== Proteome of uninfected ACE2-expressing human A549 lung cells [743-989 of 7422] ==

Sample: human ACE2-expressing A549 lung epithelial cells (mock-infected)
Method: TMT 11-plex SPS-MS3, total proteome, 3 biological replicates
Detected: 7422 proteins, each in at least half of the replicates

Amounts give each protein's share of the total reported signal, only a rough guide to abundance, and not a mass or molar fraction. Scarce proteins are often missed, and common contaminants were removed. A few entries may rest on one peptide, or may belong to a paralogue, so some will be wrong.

743. NAP1L4	0.033%
744. UBA6	0.033%
745. RPL23	0.033%
746. HNRNPD	0.033%
747. WARS1	0.033%
748. ATP2A3	0.033%
749. NDUFS1	0.033%
750. PHB1	0.033%
751. PGRMC2	0.033%
752. RALY	0.033%
753. SNRPD2	0.033%
754. BLVRA	0.033%
755. YWHAH	0.033%
756. IPO5	0.033%
757. DDX6	0.033%
758. ATP5F1C	0.033%
759. TNPO1	0.033%
760. GSS	0.033%
761. CACYBP	0.033%
762. DTYMK	0.033%
763. SUCLG1	0.032%
764. DNAJC7	0.032%
765. LMO7	0.032%
766. FH	0.032%
767. PARP4	0.032%
768. TXNDC5	0.032%
769. SEC23A	0.032%
770. DYNLL1	0.032%
771. DCTN2	0.032%
772. RPS15A	0.032%
773. AHSA1	0.032%
774. PRDX3	0.032%
775. BLVRB	0.032%
776. RANBP1	0.032%
777. SLC25A1	0.032%
778. MAP7	0.032%
779. PTMS	0.032%
780. LRRC47	0.032%
781. RAN	0.032%
782. ALDH9A1	0.032%
783. SUGT1	0.032%
784. BOD1L1	0.032%
785. UBAP2L	0.032%
786. SLC25A3	0.032%
787. ACO2	0.032%
788. KPNA2	0.032%
789. XPO7	0.032%
790. RPL7	0.032%
791. AK3	0.032%
792. PHB2	0.032%
793. SPR	0.032%
794. SUB1	0.032%
795. CYRIB	0.032%
796. DDX19B	0.032%
797. PTBP3	0.032%
798. PARVA	0.031%
799. SRRM2	0.031%
800. GATD3	0.031%
801. ATP5PD	0.031%
802. EIF5	0.031%
803. ACOT7	0.031%
804. RPL17	0.031%
805. MYO6	0.031%
806. RPL18	0.031%
807. IDH3B	0.031%
808. AP1M1	0.031%
809. ABCC3	0.031%
810. FUBP3	0.031%
811. IGF2BP1	0.031%
812. ADAM10	0.031%
813. JPT1	0.031%
814. ATL3	0.031%
815. MTREX	0.031%
816. RPS20	0.031%
817. PRRC2C	0.031%
818. RTRAF	0.031%
819. EEF1B2	0.031%
820. SEC24C	0.031%
821. RPS27	0.031%
822. NANS	0.031%
823. NAT10	0.031%
824. PTMA	0.031%
825. PNPT1	0.031%
826. TARDBP	0.031%
827. UQCRC2	0.031%
828. RNH1	0.031%
829. ATP5PB	0.031%
830. SF3A3	0.031%
831. CD38	0.031%
832. ALDH18A1	0.031%
833. PSMD13	0.031%
834. GDI1	0.031%
835. CSTB	0.031%
836. FEN1	0.03%
837. PDCD5	0.03%
838. CPNE3	0.03%
839. AKAP13	0.03%
840. TBCE	0.03%
841. YBX3	0.03%
842. CDV3	0.03%
843. GRN	0.03%
844. NUCB1	0.03%
845. PRPS2	0.03%
846. RPL12	0.03%
847. ACTR2	0.03%
848. NUP98	0.03%
849. H1-2	0.03%
850. NAA10	0.03%
851. MAGED2	0.03%
852. SWAP70	0.03%
853. PRPF6	0.03%
854. RPL11	0.03%
855. XRN2	0.03%
856. ERP44	0.03%
857. SMARCA5	0.03%
858. RCN2	0.03%
859. FAM50A	0.03%
860. AACS	0.03%
861. RANGAP1	0.03%
862. DIS3	0.03%
863. HEXA	0.03%
864. NCKAP1	0.03%
865. STAU1	0.03%
866. TOR1AIP1	0.03%
867. CNOT1	0.03%
868. UQCRFS1	0.03%
869. EIF2S1	0.03%
870. S100A13	0.03%
871. LACTB	0.03%
872. GSN	0.03%
873. ERH	0.03%
874. BAZ1B	0.03%
875. DNAJC8	0.03%
876. APEX1	0.03%
877. PSMC4	0.03%
878. NOP2	0.03%
879. CHORDC1	0.029%
880. ME1	0.029%
881. EIF3E	0.029%
882. ITGA2	0.029%
883. LIG1	0.029%
884. ATXN2	0.029%
885. GOPC	0.029%
886. DEK	0.029%
887. VBP1	0.029%
888. PDCD6	0.029%
889. NIBAN2	0.029%
890. GRHPR	0.029%
891. EIF3H	0.029%
892. DAP3	0.029%
893. SRSF3	0.029%
894. FHL2	0.029%
895. ZC3H4	0.029%
896. LUZP1	0.029%
897. SHMT2	0.029%
898. HPRT1	0.029%
899. DBNL	0.029%
900. LPP	0.029%
901. RAC1	0.029%
902. CLTB	0.029%
903. RAB14	0.029%
904. CTNNA2	0.029%
905. THOP1	0.029%
906. BTF3	0.029%
907. WDR82	0.029%
908. CRK	0.029%
909. ERLIN2	0.029%
910. CPD	0.029%
911. UNC45A	0.029%
912. RPS23	0.029%
913. ZFR	0.029%
914. FBL	0.029%
915. ANXA13	0.029%
916. COX5B	0.029%
917. ANKFY1	0.029%
918. NOMO2	0.029%
919. NNMT	0.029%
920. PLOD2	0.029%
921. ESYT2	0.029%
922. HP1BP3	0.028%
923. DDX27	0.028%
924. PES1	0.028%
925. DHX30	0.028%
926. QARS1	0.028%
927. SRSF9	0.028%
928. RPL22	0.028%
929. CAT	0.028%
930. ABCF2	0.028%
931. EDF1	0.028%
932. NHLRC2	0.028%
933. EIF4H	0.028%
934. SSBP1	0.028%
935. MTA2	0.028%
936. ADRM1	0.028%
937. IPO9	0.028%
938. MYL6	0.028%
939. H2AC7	0.028%
940. M6PR	0.028%
941. PSMD4	0.028%
942. TXLNA	0.028%
943. TXNDC17	0.028%
944. REEP5	0.028%
945. ARCN1	0.028%
946. MLEC	0.028%
947. GBF1	0.028%
948. PDXDC1	0.028%
949. HTATIP2	0.028%
950. ERLIN1	0.028%
951. PSMB5	0.028%
952. IFT27	0.028%
953. NHERF1	0.028%
954. GEMIN5	0.028%
955. NSFL1C	0.028%
956. PNN	0.028%
957. IST1	0.028%
958. ZC3H18	0.028%
959. TCERG1	0.028%
960. TRIM16	0.028%
961. SPECC1	0.028%
962. CCDC6	0.028%
963. ATP5PO	0.028%
964. DECR1	0.028%
965. DNM1	0.028%
966. UQCRB	0.028%
967. IGF2R	0.028%
968. PUM1	0.028%
969. ACBD3	0.028%
970. SARNP	0.028%
971. ERP29	0.028%
972. P4HA1	0.028%
973. MSH2	0.027%
974. MAGOHB	0.027%
975. ILF2	0.027%
976. JPT2	0.027%
977. EIF3K	0.027%
978. H2BC26	0.027%
979. DSG2	0.027%
980. MACROH2A2	0.027%
981. HNRNPLL	0.027%
982. WASHC2A	0.027%
983. CDK1	0.027%
984. GCLM	0.027%
985. GPC1	0.027%
986. NUCKS1	0.027%
987. ARPC1B	0.027%
988. PAICS	0.027%
989. HNRNPA0	0.027%